## Protein content of Sinorhizobium meliloti 2011 ΔactJ mutant cells in GSM medium at pH 7.0 (rows 1–311 of 3115)

ActJ is the response regulator of the ActJK two-component system, which S. meliloti uses to tolerate acid stress. Cells of a strain 2011 mutant lacking actJ were grown in defined GSM medium at neutral pH to mid-exponential phase. They were kept for two more hours without added metal and harvested for whole-cell proteomics.

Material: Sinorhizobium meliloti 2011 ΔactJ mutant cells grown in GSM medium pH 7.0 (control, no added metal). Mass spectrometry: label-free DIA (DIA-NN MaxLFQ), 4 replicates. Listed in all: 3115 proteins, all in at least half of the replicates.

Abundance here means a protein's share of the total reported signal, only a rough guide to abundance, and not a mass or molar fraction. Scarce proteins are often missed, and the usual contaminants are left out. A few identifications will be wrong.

- groEL4 (Chaperonin GroEL 4) [Q92ZQ4] — 2%
- tufA (Elongation factor Tu) [Q925Y6] — 1.8%
- atpD (ATP synthase subunit beta) [Q92LK8] — 1.8%
- SMc03891 (Amino acid-binding periplasmic ABC transporter) [Q92L16] — 1.6%
- metQ (Probable D-methionine-binding lipoprotein MetQ) [Q92LX5] — 1.5%
- tal (Probable transaldolase) [Q92LK3] — 1.5%
- rhbA (Diaminobutyrate--2-oxoglutarate aminotransferase) [Q9Z3R2] — 1.5%
- hupB (DNA-binding protein HRm) [P02344] — 1.4%
- serC (phosphoserine transaminase) [Q92MA2] — 1.2%
- gap (Glyceraldehyde-3-phosphate dehydrogenase) [Q92M81] — 1.2%
- atpA (ATP synthase subunit alpha) [Q92LK6] — 1.2%
- cspA4 (Cold shock protein) [Q92P86] — 1.1%
- serA (D-3-phosphoglycerate dehydrogenase) [Q92MA3] — 1.1%
- cysK1 (cysteine synthase) [Q92SN1] — 0.81%
- cysN (Sulfate adenylyltransferase subunit 1) [P56893] — 0.8%
- SMc00402 (Hypothetical signal peptide protein) [Q92KS2] — 0.78%
- tig (Trigger factor) [Q92Q12] — 0.73%
- bhuR (Hemin-binding membrane protein) [Q92N43] — 0.71%
- SM_b20964 (Alkyl hydroperoxide reductase C) [Q7ANN8] — 0.64%
- SMc02111 (Phasin domain-containing protein) [Q92Q64] — 0.63%
- rplJ (Large ribosomal subunit protein uL10) [Q92QH9] — 0.61%
- rhbF (Rhizobactin siderophore biosynthesis protein RhbF) [Q9Z3Q7] — 0.59%
- groES1/groES4 (Co-chaperonin GroES 1) [P35473] — 0.59%
- rplL (Large ribosomal subunit protein bL12) [Q92QH8] — 0.56%
- trxA (Thioredoxin) [Q92TC5] — 0.56%
- ndk (Nucleoside diphosphate kinase) [Q92QX9] — 0.55%
- metK (methionine adenosyltransferase) [Q92SI4] — 0.54%
- fbpA (Fe3+ ABC transporter) [Q92RW1] — 0.53%
- atpC (ATP synthase epsilon chain) [Q92LK9] — 0.52%
- SMc01514 (Tat pathway signal sequence domain protein) [Q92N17] — 0.52%
- cspA3 (Cold shock transcription regulator) [Q92N86] — 0.51%
- pal (Peptidoglycan-associated lipoprotein) [Q926C3] — 0.5%
- aapJ (Probable general L-amino acid-binding periplasmic ABC transporter) [Q92Q71] — 0.5%
- frr (Ribosome-recycling factor) [Q92Q52] — 0.49%
- tolC (Outer membrane secretion protein) [Q92Q38] — 0.49%
- SMc02344 (Glycine-betaine and choline ABC transporter, periplasmic solute-binding component) [Q92MP1] — 0.48%
- frcB (Fructose ABC-type transport system, periplasmic component) [Q92SC8] — 0.48%
- rhbC (Rhizobactin siderophore biosynthesis protein RhbC) [Q9Z3R0] — 0.47%
- rpsQ (Small ribosomal subunit protein uS17) [Q92QG1] — 0.47%
- sucD (Succinate--CoA ligase) [Q92LJ5] — 0.45%
- SM_b21133 (ABC transporter, periplasmic solute-binding protein) [Q926B6] — 0.41%
- cspA2 (Probable cold shock transcription regulator) [Q92NR8] — 0.41%
- SMc04018 (Probable 5'-nucleotidase (Signal peptide) protein) [Q926C1] — 0.4%
- rplK (Large ribosomal subunit protein uL11) [Q92QI1] — 0.39%
- thtR (Exported sulfurtransferase, Rhodanese protein) [Q92UU7] — 0.39%
- omp (Outer membrane protein assembly factor BamA) [Q92Q48] — 0.39%
- ppiB (Peptidyl-prolyl cis-trans isomerase) [Q92PY6] — 0.39%
- SMc01449 (DUF2853 family protein) [Q92NQ1] — 0.38%
- rplE (Large ribosomal subunit protein uL5) [Q92QF8] — 0.38%
- tsf (Elongation factor Ts) [Q92Q54] — 0.36%
- sucC (Succinate--CoA ligase [ADP-forming] subunit beta) [Q9EYG9] — 0.35%
- livK (Leucine-specific binding protein) [Q926C5] — 0.35%
- rplO (Large ribosomal subunit protein uL15) [Q92QF1] — 0.35%
- gltA (Citrate synthase) [O33915] — 0.34%
- R01635 (NAD(P)H dehydrogenase (quinone) 1) [Q92PU3] — 0.34%
- rpsG (Small ribosomal subunit protein uS7) [Q92QH3] — 0.33%
- ssb (Single-stranded DNA-binding protein) [P56898] — 0.32%
- rhtA (Rhizobactin receptor) [Q9Z3Q5] — 0.32%
- SMc02884 (Probable membrane lipoprotein) [Q926D6] — 0.31%
- acpP (Acyl carrier protein AcpP) [P19372] — 0.3%
- SMc00925 (YkuD domain-containing protein) [Q92KL9] — 0.3%
- pdhA (Pyruvate dehydrogenase E1 component subunit alpha) [Q9R9N5] — 0.29%
- rpsH (Small ribosomal subunit protein uS8) [Q92QF6] — 0.29%
- rpsE (Small ribosomal subunit protein uS5) [Q92QF3] — 0.28%
- aglE (Alpha-glucosides-binding periplasmic protein AglE) [Q9Z3R5] — 0.28%
- rplT (Large ribosomal subunit protein bL20) [Q92ST1] — 0.28%
- icd (Isocitrate dehydrogenase) [Q92PG6] — 0.27%
- fpr (ferredoxin--NADP(+) reductase) [Q92Q76] — 0.27%
- rplW (Large ribosomal subunit protein uL23) [Q92QG8] — 0.26%
- cysK2 (Probable cysteine synthase A (O-acetylserine sulfhydrylase A) protein) [Q92PV5] — 0.26%
- dppA1 (Amino acid or peptide ABC transporter, periplasmic solute-binding component) [Q92RW0] — 0.26%
- rpsJ (Small ribosomal subunit protein uS10) [Q92QH1] — 0.25%
- SM_b21144 (Choline uptake ABC transporter periplasmic solute-binding protein) [Q926G9] — 0.25%
- SMc02564 (Peptidoglycan-binding protein LysM) [Q92TB7] — 0.25%
- SMc02868 (Multidrug efflux system) [Q92T02] — 0.25%
- rpoB (DNA-directed RNA polymerase subunit beta) [Q92QH7] — 0.25%
- clpP3 (ATP-dependent Clp protease proteolytic subunit 3) [Q9X7L1] — 0.24%
- rpsD (Small ribosomal subunit protein uS4) [Q92PG9] — 0.24%
- cysD (Sulfate adenylyltransferase subunit 2) [P56892] — 0.24%
- SMa0392 (ABC transporter, periplasmic solute-binding protein) [Q930I7] — 0.24%
- ileS (Isoleucine--tRNA ligase) [Q92RR0] — 0.23%
- sucB (Dihydrolipoyllysine-residue succinyltransferase component of 2-oxoglutarate dehydrogenase complex) [Q92LJ6] — 0.23%
- azu2 (Pseudoazurin) [Q92M26] — 0.23%
- rpmA (Large ribosomal subunit protein bL27) [Q92LB7] — 0.22%
- clpP2 (ATP-dependent Clp protease proteolytic subunit 2) [P58278] — 0.21%
- SMc01200 (Hypothetical transmembrane protein) [Q92PX9] — 0.21%
- fbcF (Ubiquinol-cytochrome c reductase iron-sulfur subunit) [Q92PE6] — 0.21%
- rpsN (Small ribosomal subunit protein uS14) [Q92QF7] — 0.2%
- ilvC (Ketol-acid reductoisomerase (NADP(+))) [Q52955] — 0.2%
- hmuT (Hemin binding periplasmic transmembrane protein) [Q92N15] — 0.2%
- rhbB (L-2,4-diaminobutyrate decarboxylase) [Q9Z3R1] — 0.2%
- rplX (Large ribosomal subunit protein uL24) [Q92QF9] — 0.2%
- fabB (Probable 3-oxoacyl-acyl-carrier-protein synthase I) [Q92SV9] — 0.19%
- SM_b20605 (ABC transporter, periplasmic solute-binding protein) [Q926E2] — 0.19%
- SMc01518 (ABM domain-containing protein) [Q92N21] — 0.19%
- purA (Adenylosuccinate synthetase) [Q92MA5] — 0.18%
- rpsB (Small ribosomal subunit protein uS2) [Q92Q55] — 0.18%
- dnaK (Chaperone protein DnaK) [P42374] — 0.18%
- rpoC (DNA-directed RNA polymerase subunit beta') [Q92QH6] — 0.18%
- rhbE (Rhizobactin siderophore biosynthesis protein RhbE) [Q9Z3Q8] — 0.17%
- rhbD (Rhizobactin siderophore biosynthesis protein RhbD) [Q9Z3Q9] — 0.17%
- rpsP (Small ribosomal subunit protein bS16) [Q92L43] — 0.17%
- rpsA (Small ribosomal subunit protein bS1) [P14129] — 0.17%
- glyA1 (Serine hydroxymethyltransferase 1) [Q92QU6] — 0.17%
- rplQ (Large ribosomal subunit protein bL17) [Q926A5] — 0.17%
- guaA (GMP synthase [glutamine-hydrolyzing]) [Q92SQ3] — 0.17%
- gnd (6-phosphogluconate dehydrogenase, decarboxylating) [Q92P61] — 0.17%
- cbrA (histidine kinase) [Q92RW9] — 0.17%
- hutU (Urocanate hydratase) [Q92V80] — 0.16%
- etfB1 (Electron transfer flavoprotein beta-subunit beta-ETF flavoprotein small subunit) [Q92MH5] — 0.16%
- rplC (Large ribosomal subunit protein uL3) [Q92QH0] — 0.16%
- SM_b21196 (ABC transporter, periplasmic solute-binding protein) [Q7ANR0] — 0.16%
- hss (Probable homospermidine synthase) [Q92M54] — 0.16%
- glnA (Glutamine synthetase) [Q59747] — 0.16%
- rplR (Large ribosomal subunit protein uL18) [Q92QF4] — 0.16%
- SM_b20262 (Aldehyde dehydrogenase (NADP+)) [Q92WS7] — 0.16%
- ctpA (Carboxy-terminal processing protease signal peptide protein) [Q926B9] — 0.16%
- rpmE (Large ribosomal subunit protein bL31) [P58470] — 0.16%
- SM_b20263 (ABC transporter periplasmic amino acid-binding protein) [Q92WS6] — 0.16%
- infB (Translation initiation factor IF-2) [Q92SW4] — 0.16%
- minD (Septum site-determining protein MinD) [Q92TZ0] — 0.16%
- glnK (Nitrogen regulatory protein P-II) [Q92L91] — 0.16%
- phaA (Acetyl-CoA acetyltransferase) [P50174] — 0.15%
- purB (Adenylosuccinate lyase) [Q92PJ3] — 0.15%
- rne (Ribonuclease E) [Q92QJ4] — 0.15%
- aatA (Aspartate/prephenate aminotransferase) [Q02635] — 0.15%
- R00231 (Nucleoid-associated protein R00231) [Q92SX1] — 0.15%
- dksA (RNA polymerase-binding transcription factor DksA) [Q92PF8] — 0.15%
- sodB (Superoxide dismutase [Mn]) [Q9XD74] — 0.15%
- omp19 (Outer membrane lipoprotein omp19 homolog) [Q926C0] — 0.15%
- pdhB (Pyruvate dehydrogenase E1 component subunit beta) [Q9R9N4] — 0.15%
- rpoA (DNA-directed RNA polymerase subunit alpha) [Q925Z2] — 0.15%
- ppiA (Peptidyl-prolyl cis-trans isomerase) [Q92PY7] — 0.15%
- mexE2 (Multidrug efflux system transmembrane protein) [Q92M86] — 0.15%
- SM_b20258 (Transcriptional regulator protein) [Q92WT1] — 0.15%
- fusA (Elongation factor G) [Q92QH2] — 0.15%
- hmuS (Hemin transport protein) [Q92N16] — 0.15%
- exoN2 (UTP--glucose-1-phosphate uridylyltransferase) [Q92M48] — 0.15%
- SMc02350 (Thioredoxin domain-containing protein) [Q92MN6] — 0.14%
- SMc03830 (ABC transporter permease) [Q92L69] — 0.14%
- rplF (Large ribosomal subunit protein uL6) [Q92QF5] — 0.14%
- mdh (Malate dehydrogenase) [Q9EYJ6] — 0.14%
- SMc00777 (Phasin domain-containing protein) [Q92RW8] — 0.14%
- SM_b21432 (Iron uptake ABC transporter periplasmic solute-binding protein) [Q926F1] — 0.14%
- rpmD (Large ribosomal subunit protein uL30) [Q92QF2] — 0.14%
- SMc00040 (Organic hydroperoxide resistance protein) [Q92RC9] — 0.14%
- trpA (Tryptophan synthase alpha chain) [Q92TC8] — 0.14%
- nusA (Transcription termination/antitermination protein NusA) [Q92SW5] — 0.13%
- alaS (Alanine--tRNA ligase) [P27866] — 0.13%
- rplB (Large ribosomal subunit protein uL2) [Q92QG7] — 0.13%
- eno (Enolase) [Q92Q98] — 0.13%
- recA (Protein RecA) [P27865] — 0.13%
- SMc02873 (Probable ABC transporter) [Q92SZ7] — 0.13%
- asd (Aspartate-semialdehyde dehydrogenase) [Q92KY2] — 0.13%
- secA (Protein translocase subunit SecA) [Q92MI9] — 0.13%
- pnp (Polyribonucleotide nucleotidyltransferase) [Q92SW0] — 0.13%
- SM_b20292 (Hypothetical immunogenic protein) [Q92WP7] — 0.13%
- SMc04165 (Oxidoreductase) [Q92P05] — 0.12%
- rplA (Large ribosomal subunit protein uL1) [Q92QI0] — 0.12%
- argD (Acetylornithine aminotransferase) [Q92SA0] — 0.12%
- secD2 (Multifunctional fusion protein) [Q92S58] — 0.12%
- SMa1765 (DUF937 domain-containing protein) [Q92YB0] — 0.12%
- SM_b20614 (DUF945 domain-containing protein) [Q92TJ0] — 0.12%
- SMc01833 (ABM domain-containing protein) [Q92MY2] — 0.12%
- rpsO (Small ribosomal subunit protein uS15) [Q92SW1] — 0.12%
- efp (Elongation factor P) [Q92ST6] — 0.12%
- glnB (Nitrogen regulatory protein P-II) [Q52905] — 0.12%
- rplD (Large ribosomal subunit protein uL4) [Q92QG9] — 0.12%
- exbB (Biopolymer transport protein ExbB) [Q92Q41] — 0.12%
- syrB2 (Probable transcriptional regulator syrB2) [Q9Z3Q1] — 0.12%
- qor (Probable quinone oxidoreductase) [Q92PR0] — 0.11%
- cysA2 (Sulfate/thiosulfate import ATP-binding protein CysA 2) [Q92VJ2] — 0.11%
- ahcY (Adenosylhomocysteinase) [Q92TC1] — 0.11%
- rpsF (Small ribosomal subunit protein bS6) [Q92QZ7] — 0.11%
- SMc02451 (Parvulin-like PPIase) [Q92MJ0] — 0.11%
- rplS (Large ribosomal subunit protein bL19) [Q92L39] — 0.11%
- SMc00078 (Methionine ABC transporter, periplasmic solute-binding protein) [Q92RF4] — 0.11%
- hpaG (Bifunctional enzyme 2-hydroxyhepta-2,4-diene-1,7-dioatesomerase 5-carboxymethyl-2-oxo-hex-3-ene-1,7-dioatedecarboxylase protein) [Q92VL0] — 0.11%
- ppa (Inorganic pyrophosphatase) [Q92LH1] — 0.11%
- rpsI (Small ribosomal subunit protein uS9) [Q92QR5] — 0.11%
- tolB (Tol-Pal system protein TolB) [Q926C2] — 0.11%
- rplP (Large ribosomal subunit protein uL16) [Q92QG3] — 0.11%
- SM_b20284 (ABC transporter periplasmic spermidineputrescine-binding protein) [Q92WQ5] — 0.11%
- lptD (LPS-assembly protein LptD) [Q92KG5] — 0.11%
- ettA (Energy-dependent translational throttle protein EttA) [Q92NJ9] — 0.1%
- parB (Probable chromosome partitioning protein ParB) [Q92KW5] — 0.1%
- SMc00496 (DUF1476 domain-containing protein) [Q92KA6] — 0.1%
- SMc00950 (Invasion associated locus B family protein) [Q92PT8] — 0.1%
- purS (Phosphoribosylformylglycinamidine synthase subunit PurS) [Q92PI2] — 0.1%
- fumC (Fumarate hydratase class II) [Q92PB6] — 0.1%
- rplY (Large ribosomal subunit protein bL25) [Q92N68] — 0.1%
- SMc00100 (Helicase HerA-like C-terminal domain-containing protein) [Q92RC7] — 0.1%
- purM (Phosphoribosylformylglycinamidine cyclo-ligase) [Q92QW2] — 0.1%
- SM_b20902 (ABC transporter, periplasmic solute-binding protein) [Q926F3] — 0.1%
- rpsK (Small ribosomal subunit protein uS11) [Q925W7] — 0.1%
- SM_b20651 (Acyl carrier protein) [Q92TY4] — 0.1%
- pykA (Pyruvate kinase) [Q92M63] — 0.1%
- rkpK (UDP-glucose 6-dehydrogenase) [O54068] — 0.098%
- SMc00885 (Hypothetical transmembrane signal peptide protein) [Q92KL1] — 0.098%
- SMc00140 (Amino-acid binding periplasmic protein) [Q92PA9] — 0.098%
- SMc00581 (Molecular chaperone SurA) [Q92KG6] — 0.097%
- rplI (Large ribosomal subunit protein bL9) [Q92QZ9] — 0.097%
- accC (Biotin carboxylase) [Q92QK1] — 0.096%
- cbbA2 (Fructose-1,6-bisphosphate aldolase) [Q92V58] — 0.096%
- frcA (Fructose ABC-type transport system, ATPase component) [Q7APF9] — 0.095%
- SMc01966 (Spermidine/putrescine-binding periplasmic ABC transporter) [Q92MV9] — 0.095%
- leuA (2-isopropylmalate synthase) [Q9X7L2] — 0.094%
- atpG (ATP synthase gamma chain) [Q92LK7] — 0.094%
- cspA7 (CspA7 cold shock protein) [Q930U8] — 0.094%
- SMc02544 (Cytokinin riboside 5'-monophosphate phosphoribohydrolase) [Q92R13] — 0.093%
- atpF2 (ATP synthase subunit b 2) [Q92RM6] — 0.093%
- SMc02378 (Probable glycine betaine ABC transporter, periplasmic substrate-binding component) [Q92R76] — 0.093%
- adk (Adenylate kinase) [Q93FE6] — 0.093%
- choX (Choline ABC transporter, periplasmic solute-binding component) [Q92N37] — 0.092%
- gatA (Glutamyl-tRNA(Gln) amidotransferase subunit A) [Q92QK7] — 0.091%
- infA (Translation initiation factor IF-1) [Q92S23] — 0.091%
- rpsC (Small ribosomal subunit protein uS3) [Q92QG4] — 0.091%
- acpXL (Acyl carrier protein AcpXL) [Q92P51] — 0.091%
- ctaC (Cytochrome c oxidase subunit 2) [Q92RH0] — 0.091%
- fhuA2 (Ferrichrome-iron receptor protein) [Q926C6] — 0.09%
- argB (Acetylglutamate kinase) [Q92SG0] — 0.089%
- pstS (Phosphate binding periplasmic protein) [Q92SA4] — 0.089%
- orf24 (2-deoxyglucose-6-phosphatase) [Q92V36] — 0.089%
- thiE2 (Probable thiamine-phosphate pyrophosphorylase) [Q92M70] — 0.088%
- modA (Molybdate-binding periplasmic ABC transporter) [Q92LU4] — 0.086%
- glmS/nodM (Glutamine--fructose-6-phosphate aminotransferase [isomerizing]) [Q92PS4] — 0.086%
- SM_b20806 (Glycosyltransferase) [Q92W01] — 0.086%
- glgP (Alpha-1,4 glucan phosphorylase) [Q92M15] — 0.085%
- guaB (Inosine-5'-monophosphate dehydrogenase) [Q92RT5] — 0.085%
- ilvI (Acetolactate synthase) [Q92NR5] — 0.085%
- SMc03839 (Hypothetical transmembrane protein) [Q92L61] — 0.085%
- rpsL (Small ribosomal subunit protein uS12) [Q92QH4] — 0.083%
- gatC (Glutamyl-tRNA(Gln) amidotransferase subunit C) [Q92QK8] — 0.083%
- bamD (Outer membrane protein assembly factor BamD) [Q92NM6] — 0.082%
- SMc01650 (Esterase/lipase) [Q92NE5] — 0.082%
- greA (Transcription elongation factor GreA) [P56894] — 0.082%
- SMc04273 (3-oxoacyl-acyl-carrier-protein synthase) [Q92P54] — 0.081%
- leuB (3-isopropylmalate dehydrogenase) [Q92KY8] — 0.081%
- SMc02058 (Sec translocon accessory complex subunit YajC) [Q92Q20] — 0.081%
- pdhC (Dihydrolipoyllysine-residue acetyltransferase component of pyruvate dehydrogenase complex) [Q9R9N3] — 0.08%
- SMc00354 (Probable porin) [Q92ST9] — 0.08%
- mttB (Methyltransferase) [Q92P20] — 0.08%
- SMc00791 (RidA family protein) [Q92RV5] — 0.079%
- SMc00382 (Probable aminopeptidase) [Q92SR3] — 0.079%
- SMc00153 (DUF2059 domain-containing protein) [Q92PB9] — 0.079%
- thiB (Thiamine-binding periplasmic protein) [Q92L33] — 0.078%
- SMc03200 (Amino acid deaminase) [Q92LU0] — 0.077%
- gpmA (2,3-bisphosphoglycerate-dependent phosphoglycerate mutase) [Q92T25] — 0.077%
- SMc01556 (SIMPL domain-containing protein) [Q92NA6] — 0.075%
- lpdA1 (Dihydrolipoyl dehydrogenase) [Q92Q96] — 0.075%
- atpH (ATP synthase subunit delta) [Q92LK5] — 0.075%
- dnaN (Beta sliding clamp) [Q92SN6] — 0.075%
- thuA (ThuA trehalose catabolism protein) [Q7ANR8] — 0.074%
- SMc00607 (Hypothetical signal peptide protein) [Q92KG3] — 0.074%
- htpG (Chaperone protein HtpG) [P58477] — 0.074%
- yidC (Membrane protein insertase YidC) [Q92SF5] — 0.074%
- SMc00023 (Thioredoxin domain-containing protein) [Q92KJ6] — 0.074%
- accA (Acetyl-coenzyme A carboxylase carboxyl transferase subunit alpha) [Q92ME2] — 0.073%
- sucA (2-oxoglutarate dehydrogenase E1 component) [Q7APA7] — 0.072%
- hpf (Ribosome hibernation promotion factor) [P17265] — 0.072%
- chpT (ChpT histidine phosphotransferase) [Q92MB0] — 0.071%
- fabI1 (Enoyl-[acyl-carrier-protein] reductase [NADH] 1) [P58380] — 0.071%
- SMc02803 (LPS-assembly lipoprotein) [Q92KW7] — 0.07%
- SMc02235 (Transcription regulator AsnC/Lrp ligand binding domain-containing protein) [Q92S84] — 0.07%
- pgi (Glucose-6-phosphate isomerase) [Q92SC4] — 0.07%
- SMc00190 (Hypothetical transmembrane protein) [Q92K98] — 0.07%
- gcvH (Glycine cleavage system H protein) [Q92Q10] — 0.07%
- SMc01769 (Murein L,D-transpeptidase) [Q92KF6] — 0.069%
- rkpU (Capsule polysaccharide exporter) [Q92S50] — 0.069%
- SMc01052 (CMP/dCMP-type deaminase domain-containing protein) [Q92Q81] — 0.069%
- SMc00041 (Hypothetical transmembrane protein) [Q92KJ1] — 0.069%
- sseA (3-mercaptopyruvate sulfurtransferase) [Q92PV4] — 0.068%
- SMc00853 (Hypothetical transmembrane protein) [Q92RL3] — 0.068%
- SMc00020 (Lipoprotein) [Q92KJ7] — 0.067%
- SMc01372 (DUF3572 family protein) [Q92QM7] — 0.067%
- gyrB (DNA gyrase subunit B) [Q92TE4] — 0.067%
- polA (DNA polymerase I) [Q92T14] — 0.066%
- dgoA (Probable 2-dehydro-3-deoxy-6-phosphogalactonate aldolase) [Q92RN8] — 0.065%
- SMc01659 (ABC transporter, periplasmic component) [Q92ND7] — 0.065%
- rho (Transcription termination factor Rho) [Q92KW0] — 0.065%
- SMc03864 (Amino acid-binding periplasmic (Signal peptide) ABC transporter) [Q92L38] — 0.065%
- rpsR (Small ribosomal subunit protein bS18) [Q92QZ8] — 0.064%
- SMc04094 (DUF1013 domain-containing protein) [Q92KX1] — 0.064%
- tkt2 (Transketolase) [Q92M82] — 0.064%
- pfp (Pyrophosphate--fructose 6-phosphate 1-phosphotransferase) [Q92NK9] — 0.064%
- SMc00133 (Oxidoreductase) [Q92PA2] — 0.063%
- thrS (Threonine--tRNA ligase) [Q92QB0] — 0.063%
- mltG (Endolytic murein transglycosylase) [Q92QZ4] — 0.063%
- aroC (Chorismate synthase) [Q92RH3] — 0.063%
- pmbA (Hypothetical PmbA protein) [Q92RQ2] — 0.062%
- nusG (Transcription termination/antitermination protein NusG) [Q92QI2] — 0.062%
- SMc02103 (Endoribonuclease L-PSP/chorismate mutase-like domain-containing protein) [Q92Q57] — 0.062%
- SMc01781 (Hypothetical transmembrane protein) [Q92KF5] — 0.062%
- hisX (Histidine ABC transporter, periplasmic solute-binding protein) [Q92MC6] — 0.062%
- eda2 (2-dehydro-3-deoxy-phosphogluconate aldolase) [Q92LX8] — 0.062%
- etfA1 (Electron transfer flavoprotein alpha-subunit alpha-ETF flavoprotein) [Q92MH4] — 0.062%
- SMc04085 (glutamate dehydrogenase) [Q92KX8] — 0.062%
- serS (Serine--tRNA ligase) [Q92Q22] — 0.061%
- SMc04385 (aldehyde dehydrogenase (NAD(+))) [Q92L07] — 0.061%
- accD (Acetyl-coenzyme A carboxylase carboxyl transferase subunit beta) [Q92TC7] — 0.061%
- SMc00935 (Transcriptional activator HlyU) [Q92PV0] — 0.06%
- R00823 (Putative sugar lactone lactonase) [Q92RN9] — 0.06%
- gshB (Glutathione synthetase) [Q92SN3] — 0.06%
- lpdA2 (Dihydrolipoyl dehydrogenase) [Q92LK0] — 0.06%
- pyc (Pyruvate carboxylase) [Q92L13] — 0.059%
- acnA (Aconitate hydratase) [Q92L56] — 0.059%
- pgk (Phosphoglycerate kinase) [Q92M79] — 0.059%
- prs (Ribose-phosphate pyrophosphokinase) [Q92N73] — 0.059%
- gltB (Probable glutamate synthase NADPH large chain) [Q92M45] — 0.059%
- rpsM (Small ribosomal subunit protein uS13) [Q925X7] — 0.059%
- SMc04324 (Lipoprotein) [Q92K57] — 0.058%

The most abundant proteins are chaperones, translation factors, ATP synthase subunits and periplasmic transporter binding proteins. The ranking closely resembles that of wild-type cells grown the same way. Rhizobactin siderophore biosynthesis enzymes again rank near the top.